## Progesterone receptor membrane component 1 (PGRMC1) in Canis lupus

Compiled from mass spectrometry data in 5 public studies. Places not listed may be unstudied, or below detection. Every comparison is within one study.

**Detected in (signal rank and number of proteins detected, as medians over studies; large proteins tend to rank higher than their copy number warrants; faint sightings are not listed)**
- mammary tumor; #220 of 2000 (1 study)
- endothelial colony-forming cells; #550 of 7200 (1 study)
- MDCK cells (Canis lupus familiaris with Influenza A virus); #640 of 1300 (1 study)
- SI-6 cells (Canis lupus familiaris with Influenza A virus); #710 of 1300 (1 study)

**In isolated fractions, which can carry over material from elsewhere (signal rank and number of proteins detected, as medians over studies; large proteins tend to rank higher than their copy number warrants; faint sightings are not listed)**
- distal colon, mucus; #630 of 3600 (1 study)
- cecum, mucus; #610 of 2700 (1 study)
- jejunum, mucus; #710 of 3500 (1 study)
- duodenum, mucus; #700 of 3300 (1 study)
- proximal colon, mucus; #880 of 3200 (1 study)
- ileum, mucus; #880 of 3100 (1 study)

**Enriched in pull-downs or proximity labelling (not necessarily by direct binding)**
- anti-GFP pull-downs from MDCK-C7 cells expressing tagged human claudins or GFP | claudin 10b pull-down vs GFP alone | 2.9-fold (n=4)
- anti-GFP pull-downs from MDCK-C7 cells expressing tagged human claudins or GFP | claudin 11 pull-down vs GFP alone | 2-fold (n=4)
- anti-GFP pull-downs from MDCK-C7 cells expressing tagged human claudins or GFP | claudin 12 pull-down vs GFP alone | 2.4-fold (n=4)
- anti-GFP pull-downs from MDCK-C7 cells expressing tagged human claudins or GFP | claudin 15 pull-down vs GFP alone | 2.2-fold (n=4)